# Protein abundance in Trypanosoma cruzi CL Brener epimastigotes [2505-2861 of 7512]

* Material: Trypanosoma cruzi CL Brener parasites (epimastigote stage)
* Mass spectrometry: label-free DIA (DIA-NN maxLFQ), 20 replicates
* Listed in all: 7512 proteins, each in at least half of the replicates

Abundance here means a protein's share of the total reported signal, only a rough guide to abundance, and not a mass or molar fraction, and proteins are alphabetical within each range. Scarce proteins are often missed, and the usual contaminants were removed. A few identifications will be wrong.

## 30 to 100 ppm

| Symbol | Name |
| --- | --- |
| ALP5 | ALP5 |
| Tc00.1047053418221.10 | Uncharacterized protein |
| Tc00.1047053421321.9 | Exportin-T |
| Tc00.1047053425969.5 | Autophagy-related protein 27 |
| Tc00.1047053436535.19 | glucose-6-phosphate dehydrogenase (NADP(+)) |
| Tc00.1047053440099.19 | Dynein regulatory complex protein 12 |
| Tc00.1047053441061.9 | Dynein heavy chain, putative |
| Tc00.1047053457101.20 | Dynein heavy chain, cytosolic, putative |
| Tc00.1047053474339.9 | TRUD domain-containing protein |
| Tc00.1047053485683.10 | RNA-binding protein 42 (RNA-binding motif protein 42) |
| Tc00.1047053503453.20 | C3H1-type domain-containing protein |
| Tc00.1047053503511.10 | UDP-GlcNAc:polypeptide N-acetylglucosaminyltransferase |
| Tc00.1047053503555.40 | Probable eukaryotic initiation factor 4A |
| Tc00.1047053503575.54 | Uncharacterized protein |
| Tc00.1047053503603.10 | Mitochondrial RNA binding complex 1 subunit |
| Tc00.1047053503617.10 | cyclin-dependent kinase |
| Tc00.1047053503631.9 | Uncharacterized protein |
| Tc00.1047053503681.9 | TOG domain-containing protein |
| Tc00.1047053503703.70 | Uncharacterized protein |
| Tc00.1047053503779.40 | protein-L-isoaspartate(D-aspartate) O-methyltransferase |
| Tc00.1047053503793.10 | 2-oxoglutarate dehydrogenase subunit, putative |
| Tc00.1047053503865.30 | LicD/FKTN/FKRP nucleotidyltransferase domain-containing protein |
| Tc00.1047053503897.20 | Uncharacterized protein |
| Tc00.1047053503917.35 | B9 domain-containing protein 2 |
| Tc00.1047053503939.114 | Uncharacterized protein |
| Tc00.1047053503945.10 | Eukaryotic translation initiation factor 1A, putative |
| Tc00.1047053503959.78 | DUF1479 domain-containing protein |
| Tc00.1047053504017.40 | Aminomethyltransferase |
| Tc00.1047053504033.120 | Uncharacterized protein |
| Tc00.1047053504045.100 | Tetratricopeptide repeat protein 29 |
| Tc00.1047053504045.5 | CCR4-Not complex component Not N-terminal domain-containing protein |
| Tc00.1047053504069.50 | Peroxisomal membrane protein PEX14 |
| Tc00.1047053504069.56 | 60S ribosomal protein L37a, putative |
| Tc00.1047053504071.50 | Spliceosome-associated protein, putative |
| Tc00.1047053504103.80 | U3 small nucleolar RNA-associated protein 18 |
| Tc00.1047053504117.9 | Uncharacterized protein |
| Tc00.1047053504131.100 | DnaJ chaperone protein, putative |
| Tc00.1047053504131.60 | DUF3456 domain-containing protein |
| Tc00.1047053504133.30 | Tyrosine protein kinase, putative |
| Tc00.1047053504147.160 | ADP-ribosylation factor-like protein, putative |
| Tc00.1047053504153.340 | ATP synthase regulation protein NCA2 |
| Tc00.1047053504153.70 | Tubulin--tyrosine ligase-like protein 12 SET-like domain-containing protein |
| Tc00.1047053504163.110 | N-acetyltransferase subunit Nat1, putative |
| Tc00.1047053504243.10 | RNA-binding protein, putative |
| Tc00.1047053504257.30 | S-adenosylmethionine decarboxylase proenzyme |
| Tc00.1047053504343.30 | Retrotransposon hot spot (RHS) protein, putative |
| Tc00.1047053504643.49 | Pan3 C-terminal knob domain-containing protein |
| Tc00.1047053505071.110 | Uncharacterized protein |
| Tc00.1047053505073.30 | Mu-adaptin 4, putative |
| Tc00.1047053505183.120 | Aldo/keto reductase, putative |
| Tc00.1047053505207.30 | Retrotransposon hot spot (RHS) protein, putative |
| Tc00.1047053505373.10 | Retrotransposon hot spot (RHS) protein, putative |
| Tc00.1047053505807.10 | Peptidyl-prolyl cis-trans isomerase |
| Tc00.1047053505807.260 | Uncharacterized protein |
| Tc00.1047053505807.40 | MATH domain-containing protein |
| Tc00.1047053505807.90 | Uncharacterized protein |
| Tc00.1047053505919.80 | Retrotransposon hot spot (RHS) protein, putative |
| Tc00.1047053505965.30 | 4-hydroxybenzoate polyprenyltransferase, mitochondrial |
| Tc00.1047053505999.160 | Leucine-rich repeat-containing protein |
| Tc00.1047053506009.90 | Uncharacterized protein |
| Tc00.1047053506123.70 | Uncharacterized protein |
| Tc00.1047053506127.150 | BRO1 domain-containing protein |
| Tc00.1047053506155.120 | Glycosyl hydrolase, putative |
| Tc00.1047053506155.50 | Vacuolar protein sorting-associated protein 28 homolog |
| Tc00.1047053506155.60 | Aldehyde dehydrogenase, putative |
| Tc00.1047053506199.5 | DNA-directed RNA polymerase subunit, putative |
| Tc00.1047053506201.100 | Uncharacterized protein |
| Tc00.1047053506211.170 | HTH cro/C1-type domain-containing protein |
| Tc00.1047053506215.19 | Intraflagellar transport protein 140 |
| Tc00.1047053506227.80 | DNA-directed DNA polymerase |
| Tc00.1047053506241.200 | U3 small nucleolar RNA-associated protein 6 N-terminal domain-containing protein |
| Tc00.1047053506247.100 | Thymocyte nuclear protein 1 |
| Tc00.1047053506297.130 | C3H1-type domain-containing protein |
| Tc00.1047053506303.80 | R27-2 protein |
| Tc00.1047053506357.160 | Uncharacterized protein |
| Tc00.1047053506367.140 | Uncharacterized protein |
| Tc00.1047053506375.90 | Uncharacterized protein |
| Tc00.1047053506401.200 | Uncharacterized protein |
| Tc00.1047053506411.30 | Proline dehydrogenase |
| Tc00.1047053506435.290 | Uncharacterized protein |
| Tc00.1047053506445.100 | Ubiquitin-fold modifier-conjugating enzyme 1 |
| Tc00.1047053506471.10 | BRCT domain-containing protein |
| Tc00.1047053506485.80 | Oxidoreductase, putative |
| Tc00.1047053506493.80 | DNA topoisomerase |
| Tc00.1047053506503.160 | CYTH domain-containing protein |
| Tc00.1047053506503.69 | malate dehydrogenase |
| Tc00.1047053506559.270 | Sarcalumenin |
| Tc00.1047053506567.100 | Uncharacterized protein |
| Tc00.1047053506569.10 | Ubiquitin carboxyl-terminal hydrolase |
| Tc00.1047053506583.40 | cyclin-dependent kinase |
| Tc00.1047053506583.50 | Uncharacterized protein |
| Tc00.1047053506583.70 | Cytosolic factor SEC14, putative |
| Tc00.1047053506587.40 | Probable eukaryotic initiation factor 4A |
| Tc00.1047053506591.30 | Band 7 domain-containing protein |
| Tc00.1047053506625.80 | cAMP-specific phosphodiesterase, putative |
| Tc00.1047053506659.30 | Glutathione synthetase |
| Tc00.1047053506661.150 | Nascent polypeptide-associated complex subunit alpha-like UBA domain-containing protein |
| Tc00.1047053506673.60 | AP-3 complex subunit beta |
| Tc00.1047053506679.220 | DDT domain-containing protein |
| Tc00.1047053506681.40 | Sodium stibogluconate resistance protein |
| Tc00.1047053506697.70 | Uncharacterized protein |
| Tc00.1047053506709.20 | Cullin family profile domain-containing protein |
| Tc00.1047053506713.40 | N-acetyltransferase complex ARD1 subunit, putative |
| Tc00.1047053506743.150 | Proteasome 26S non-ATPase subunit 9, putative |
| Tc00.1047053506753.110 | Cytochrome b5-like, putative |
| Tc00.1047053506755.210 | Uncharacterized protein |
| Tc00.1047053506755.250 | Mitochondrial import inner membrane translocase subunit TIM22 |
| Tc00.1047053506775.30 | Tubulin-tyrosine ligase-like protein, putative |
| Tc00.1047053506779.80 | Pantothenate kinase subunit, putative |
| Tc00.1047053506795.20 | Uncharacterized protein |
| Tc00.1047053506795.29 | Mitochondrial import inner membrane translocase subunit TIM50 |
| Tc00.1047053506801.80 | Cysteine peptidase inhibitor |
| Tc00.1047053506811.20 | Uncharacterized protein |
| Tc00.1047053506833.30 | Serine/threonine protein phosphatase, putative |
| Tc00.1047053506855.160 | Uncharacterized protein |
| Tc00.1047053506883.50 | Present in the outer mitochondrial membrane proteome 5 |
| Tc00.1047053506925.510 | RNA processing factor 1, putative |
| Tc00.1047053506925.540 | Uncharacterized protein |
| Tc00.1047053506931.70 | EF-hand domain-containing protein |
| Tc00.1047053506943.114 | U6 snRNA-associated Sm-like protein LSm5p |
| Tc00.1047053506947.40 | Peroxisomal ATPase PEX6 |
| Tc00.1047053506953.49 | glucose-6-phosphate dehydrogenase (NADP(+)) |
| Tc00.1047053506963.110 | Nudix hydrolase, putative |
| Tc00.1047053506963.90 | Calmodulin, putative |
| Tc00.1047053506977.40 | Uncharacterized protein |
| Tc00.1047053506989.30 | ABC transporter, putative |
| Tc00.1047053506999.130 | Uncharacterized protein |
| Tc00.1047053507005.70 | PNO1 second type I KH domain-containing protein |
| Tc00.1047053507011.130 | Plant heme peroxidase family profile domain-containing protein |
| Tc00.1047053507017.120 | Ubiquitin hydrolase, putative |
| Tc00.1047053507021.70 | HD domain-containing protein |
| Tc00.1047053507023.200 | Queuine tRNA-ribosyltransferase, putative |
| Tc00.1047053507047.120 | Inositol-1-monophosphatase |
| Tc00.1047053507047.80 | Zinc-finger protein ZPR1, putative |
| Tc00.1047053507053.130 | GRIP domain-containing protein |
| Tc00.1047053507053.209 | Cytoplasmic dynein 2 heavy chain 1 |
| Tc00.1047053507053.70 | Geranylgeranyl transferase type-2 subunit beta |
| Tc00.1047053507057.20 | Adenylate kinase |
| Tc00.1047053507063.30 | Uncharacterized protein |
| Tc00.1047053507079.30 | Multidrug resistance protein E, putative |
| Tc00.1047053507099.140 | Transmembrane 9 superfamily member |
| Tc00.1047053507105.60 | Uncharacterized protein |
| Tc00.1047053507491.100 | Uncharacterized protein |
| Tc00.1047053507507.30 | Bardet-Biedl syndrome 9 protein |
| Tc00.1047053507511.30 | RNA guanylyltransferase, putative |
| Tc00.1047053507513.20 | DNA helicase |
| Tc00.1047053507517.130 | RNA uridylyltransferase |
| Tc00.1047053507521.120 | Large ribosomal subunit protein mL46 N-terminal domain-containing protein |
| Tc00.1047053507603.130 | Uncharacterized protein |
| Tc00.1047053507603.150 | Mannosyltransferase |
| Tc00.1047053507603.80 | Mitochondrial RNA binding complex 1 subunit |
| Tc00.1047053507615.100 | Uncharacterized protein |
| Tc00.1047053507623.120 | Uncharacterized protein |
| Tc00.1047053507625.150 | Uncharacterized protein |
| Tc00.1047053507639.50 | tRNA pseudouridine synthase A, putative |
| Tc00.1047053507641.150 | Small ribosomal subunit protein uS5 C-terminal domain-containing protein |
| Tc00.1047053507673.60 | Amastin |
| Tc00.1047053507677.50 | Uncharacterized protein |
| Tc00.1047053507677.80 | Uncharacterized protein |
| Tc00.1047053507711.150 | Ubiquitin-like modifier-activating enzyme ATG7 |
| Tc00.1047053507723.160 | Elks delta-like protein |
| Tc00.1047053507765.120 | Serine incorporator |
| Tc00.1047053507765.140 | Uncharacterized protein |
| Tc00.1047053507801.60 | Pre-mRNA-processing factor 19 |
| Tc00.1047053507831.110 | Pumilio/PUF RNA binding protein 2, putative |
| Tc00.1047053507897.4 | 3'(2'),5'-bisphosphate nucleotidase |
| Tc00.1047053507943.60 | Uncharacterized protein |
| Tc00.1047053507949.50 | Uncharacterized protein |
| Tc00.1047053507949.60 | Cytidyltransferase-like domain-containing protein |
| Tc00.1047053507993.40 | NTF2 domain-containing protein |
| Tc00.1047053508029.20 | Ubiquitin-conjugating enzyme E2, putative |
| Tc00.1047053508137.20 | CHCH domain-containing protein |
| Tc00.1047053508153.220 | SET domain-containing protein |
| Tc00.1047053508153.590 | START domain-containing protein 10 |
| Tc00.1047053508153.780 | Uncharacterized protein |
| Tc00.1047053508173.129 | Cysteine dioxygenase |
| Tc00.1047053508173.230 | WD repeat-containing protein 54 beta-propeller domain-containing protein |
| Tc00.1047053508231.210 | CCDC81 HU domain-containing protein |
| Tc00.1047053508277.250 | Papain-like cysteine peptidase |
| Tc00.1047053508307.90 | RNA-editing substrate-binding complex 8 protein HEAT repeats domain-containing protein |
| Tc00.1047053508347.120 | Importin N-terminal domain-containing protein |
| Tc00.1047053508409.150 | Serine/threonine-protein kinase RIO1 |
| Tc00.1047053508445.10 | Rab11B GTPase, putative |
| Tc00.1047053508461.370 | Uncharacterized protein |
| Tc00.1047053508465.100 | Transporter |
| Tc00.1047053508479.260 | PCI domain-containing protein |
| Tc00.1047053508491.9 | tRNA ligase phosphodiesterase domain-containing protein |
| Tc00.1047053508515.80 | Uncharacterized protein |
| Tc00.1047053508547.190 | Uncharacterized protein |
| Tc00.1047053508569.80 | Phosphoacetylglucosamine mutase |
| Tc00.1047053508641.260 | DNA-directed RNA polymerase |
| Tc00.1047053508661.10 | Eukaryotic translation initiation factor 4E type 5 |
| Tc00.1047053508693.150 | Uncharacterized protein |
| Tc00.1047053508693.40 | ZFP family member |
| Tc00.1047053508737.194 | Actin-related protein 2/3 complex subunit 4 |
| Tc00.1047053508813.70 | Uncharacterized protein |
| Tc00.1047053508815.70 | Sas10 C-terminal domain-containing protein |
| Tc00.1047053508817.20 | Uncharacterized protein |
| Tc00.1047053508827.139 | Coatomer gamma subunit, putative |
| Tc00.1047053508829.9 | Dynein heavy chain, putative |
| Tc00.1047053508831.60 | Sodium/sulphate symporter, putative |
| Tc00.1047053508851.160 | CCHC-type domain-containing protein |
| Tc00.1047053508857.160 | Threonine synthase, putative |
| Tc00.1047053508965.94 | Zinc finger LSD1-type domain-containing protein |
| Tc00.1047053508971.50 | HECT-type E3 ubiquitin transferase |
| Tc00.1047053508981.30 | Glutaredoxin domain-containing protein |
| Tc00.1047053508999.200 | Calpain-like cysteine peptidase, putative |
| Tc00.1047053509039.20 | Bystin, putative |
| Tc00.1047053509053.20 | Uncharacterized protein |
| Tc00.1047053509059.70 | Uncharacterized protein |
| Tc00.1047053509067.30 | Mitochondrial RNA binding protein |
| Tc00.1047053509099.80 | Uncharacterized protein |
| Tc00.1047053509127.20 | Cilia- and flagella-associated protein 58 central coiled coil domain-containing protein |
| Tc00.1047053509127.70 | Nop14-like family |
| Tc00.1047053509153.40 | Uncharacterized protein |
| Tc00.1047053509161.130 | RNA helicase |
| Tc00.1047053509177.30 | RNA cytidine acetyltransferase |
| Tc00.1047053509177.40 | Organic solute carrier partner 1 |
| Tc00.1047053509197.20 | Cation transporter, putative |
| Tc00.1047053509207.70 | Dynamin N-terminal domain-containing protein |
| Tc00.1047053509213.160 | non-specific serine/threonine protein kinase |
| Tc00.1047053509233.80 | Heat shock protein DnaJ, putative |
| Tc00.1047053509237.20 | PDEase domain-containing protein |
| Tc00.1047053509267.50 | Small nuclear ribonucleoprotein component, putative |
| Tc00.1047053509319.40 | Golgi apparatus membrane protein TVP23 homolog |
| Tc00.1047053509331.70 | 3-oxo-5-alpha-steroid 4-dehydrogenase, putative |
| Tc00.1047053509437.70 | MGT2 magnesium transporter |
| Tc00.1047053509453.50 | Serine/threonine-protein phosphatase |
| Tc00.1047053509455.60 | SURP motif domain-containing protein |
| Tc00.1047053509587.10 | DNA-directed DNA polymerase |
| Tc00.1047053509589.40 | Uncharacterized protein |
| Tc00.1047053509591.20 | Serine/threonine-protein phosphatase |
| Tc00.1047053509591.40 | Uncharacterized protein |
| Tc00.1047053509601.140 | P21 |
| Tc00.1047053509647.170 | Uncharacterized protein |
| Tc00.1047053509671.40 | ATP synthase mitochondrial F1 complex assembly factor 1 |
| Tc00.1047053509683.30 | DUF155 domain-containing protein |
| Tc00.1047053509693.140 | RanBP2-type domain-containing protein |
| Tc00.1047053509693.70 | Hypoxanthine phosphoribosyltransferase |
| Tc00.1047053509745.40 | Uncharacterized protein |
| Tc00.1047053509747.30 | Enoyl-CoA hydratase/isomerase domain-containing protein |
| Tc00.1047053509759.19 | Pumilio/PUF RNA binding protein 1, putative |
| Tc00.1047053509769.66 | Uncharacterized protein |
| Tc00.1047053509775.30 | Uncharacterized protein |
| Tc00.1047053509791.150 | Aminoalcohol phosphotransferase, putative |
| Tc00.1047053509791.160 | Nucleoporin |
| Tc00.1047053509829.9 | Retrotransposon hot spot (RHS) protein, putative |
| Tc00.1047053509913.30 | Cfap43 second beta-propeller domain-containing protein |
| Tc00.1047053509937.150 | Serine hydroxymethyltransferase |
| Tc00.1047053509965.180 | RNA-binding protein, putative |
| Tc00.1047053509967.80 | Programmed cell death protein 2 C-terminal domain-containing protein |
| Tc00.1047053509985.60 | Nicastrin |
| Tc00.1047053510031.30 | Uncharacterized protein |
| Tc00.1047053510057.30 | Uncharacterized protein |
| Tc00.1047053510063.30 | Uncharacterized protein |
| Tc00.1047053510065.40 | Uncharacterized protein |
| Tc00.1047053510101.240 | 60S ribosomal protein L24, putative |
| Tc00.1047053510105.80 | tetrahydrofolate synthase |
| Tc00.1047053510121.90 | CHAT domain-containing protein |
| Tc00.1047053510187.110 | Mitochondrial ribosomal protein S18 |
| Tc00.1047053510243.50 | Adenylate kinase, putative |
| Tc00.1047053510243.80 | Uncharacterized protein |
| Tc00.1047053510283.40 | Serine/threonine-protein phosphatase PGAM5, mitochondrial |
| Tc00.1047053510301.70 | J domain-containing protein |
| Tc00.1047053510325.10 | Ubiquitin hydrolase, putative |
| Tc00.1047053510355.200 | Transmembrane protein |
| Tc00.1047053510355.250 | Uncharacterized protein |
| Tc00.1047053510381.10 | cystathionine beta-synthase |
| Tc00.1047053510423.40 | RNA-binding protein NOB1 |
| Tc00.1047053510431.180 | Present in the outer mitochondrial membrane proteome 13 |
| Tc00.1047053510515.110 | Ribosomal protein S9 |
| Tc00.1047053510519.80 | UBL3-like ubiquitin domain-containing protein |
| Tc00.1047053510525.120 | AAA+ ATPase domain-containing protein |
| Tc00.1047053510531.20 | Uncharacterized protein |
| Tc00.1047053510531.30 | BTB domain-containing protein |
| Tc00.1047053510533.80 | glutathione-specific gamma-glutamylcyclotransferase |
| Tc00.1047053510535.30 | Uncharacterized protein |
| Tc00.1047053510535.90 | Uncharacterized protein |
| Tc00.1047053510579.40 | Uncharacterized protein |
| Tc00.1047053510609.34 | Uncharacterized protein |
| Tc00.1047053510635.50 | Zinc-binding phosphatase, putative |
| Tc00.1047053510645.20 | Nuclear transcription factor, putative |
| Tc00.1047053510655.30 | Helicase, putative |
| Tc00.1047053510661.19 | Ubiquitin-activating enzyme E1, putative |
| Tc00.1047053510669.9 | Gim5A protein |
| Tc00.1047053510719.20 | Short-chain dehydrogenase, putative |
| Tc00.1047053510719.250 | Cell division control protein 73 C-terminal domain-containing protein |
| Tc00.1047053510729.70 | Proteasome subunit alpha type |
| Tc00.1047053510733.40 | Uncharacterized protein |
| Tc00.1047053510753.20 | ATP-grasp domain-containing protein |
| Tc00.1047053510823.80 | asparaginase |
| Tc00.1047053510855.20 | EF-hand domain-containing protein |
| Tc00.1047053510857.10 | Choline/carnitine acyltransferase domain-containing protein |
| Tc00.1047053510859.30 | Uncharacterized protein |
| Tc00.1047053510877.130 | Uncharacterized protein |
| Tc00.1047053510897.10 | Cullin 2, putative |
| Tc00.1047053510901.80 | Uncharacterized protein |
| Tc00.1047053510903.40 | Uncharacterized protein |
| Tc00.1047053510947.10 | mannose-1-phosphate guanylyltransferase |
| Tc00.1047053510947.40 | Arginase, putative |
| Tc00.1047053510963.50 | Fructose-6-phosphate2-kinase/fructose-2, 6-bisphosphatase, putative |
| Tc00.1047053510965.10 | Spermidine synthase |
| Tc00.1047053510975.40 | Transcription elongation factor SPT6 |
| Tc00.1047053511127.330 | Protein kinase, putative |
| Tc00.1047053511127.70 | RING-type E3 ubiquitin transferase |
| Tc00.1047053511151.20 | HIT-type domain-containing protein |
| Tc00.1047053511153.50 | Haloacid dehalogenase hydrolase, putative |
| Tc00.1047053511163.40 | PSP1 C-terminal domain-containing protein |
| Tc00.1047053511189.90 | Uncharacterized protein |
| Tc00.1047053511217.110 | REH2 DRSM domain-containing protein |
| Tc00.1047053511233.50 | Clp1 P-loop domain-containing protein |
| Tc00.1047053511247.9 | Uncharacterized protein |
| Tc00.1047053511249.20 | ADP/ATP translocase, putative |
| Tc00.1047053511263.20 | Uncharacterized protein |
| Tc00.1047053511269.4 | Ras-related protein rab-5, putative |
| Tc00.1047053511277.210 | Peroxisomal enoyl-coa hydratase, putative |
| Tc00.1047053511277.630 | Serine/threonine-protein phosphatase T |
| Tc00.1047053511303.110 | Uncharacterized protein |
| Tc00.1047053511319.20 | FHA domain-containing protein |
| Tc00.1047053511355.14 | Cation transporter, putative |
| Tc00.1047053511365.80 | Mitochondrial carrier protein, putative |
| Tc00.1047053511389.90 | Large ribosomal subunit protein mL43 |
| Tc00.1047053511391.220 | SEC7 domain-containing protein |
| Tc00.1047053511395.70 | Uncharacterized protein |
| Tc00.1047053511419.20 | Uncharacterized protein |
| Tc00.1047053511439.60 | Uncharacterized protein |
| Tc00.1047053511507.100 | NFACT RNA-binding domain-containing protein |
| Tc00.1047053511509.5 | B box-type domain-containing protein |
| Tc00.1047053511523.90 | Uncharacterized protein |
| Tc00.1047053511529.68 | Cyclin-dependent kinases regulatory subunit |
| Tc00.1047053511531.30 | Uncharacterized protein |
| Tc00.1047053511545.190 | GPI transamidase component Tta1, putative |
| Tc00.1047053511575.40 | Exonuclease domain-containing protein |
| Tc00.1047053511577.130 | Poly(A) export protein, putative |
| Tc00.1047053511599.40 | Dispersed gene family protein 1 (DGF-1), putative |
| Tc00.1047053511627.150 | 3-oxoacyl-(Acyl-carrier protein) reductase, putative |
| Tc00.1047053511633.30 | Uncharacterized protein |
| Tc00.1047053511667.20 | Retrotransposon hot spot (RHS) protein, putative |
| Tc00.1047053511717.50 | Uncharacterized protein |
| Tc00.1047053511725.120 | Kinetoplast polyadenylation/uridylation factor 2 |
| Tc00.1047053511725.280 | SB domain-containing protein |
| Tc00.1047053511731.70 | Uncharacterized protein |
| Tc00.1047053511751.60 | Intraflagellar transport complex B protein 46 C terminal |
| Tc00.1047053511753.70 | Serine/threonine-protein kinase RIO2 |
| Tc00.1047053511755.60 | ATP-dependent RNA helicase, putative |
| Tc00.1047053511807.140 | Ubiquitin-like domain-containing protein |
| Tc00.1047053511817.270 | Uncharacterized protein |
| Tc00.1047053511817.50 | SUI1 domain-containing protein |
| Tc00.1047053511817.90 | Ribosomal protein L22p/L17e |
| Tc00.1047053511823.14 | Uncharacterized protein |
| Tc00.1047053511825.180 | RNA helicase |
| Tc00.1047053511827.60 | poly(A)-specific ribonuclease |
| Tc00.1047053511855.20 | Ubiquitin-like protein, putative |
| Tc00.1047053511855.50 | C2 domain-containing protein |
| Tc00.1047053511865.50 | Dehydrogenase-like protein |
| Tc00.1047053511891.10 | Trans-sialidase, putative |
| Tc00.1047053511907.50 | Lysophospholipase, putative |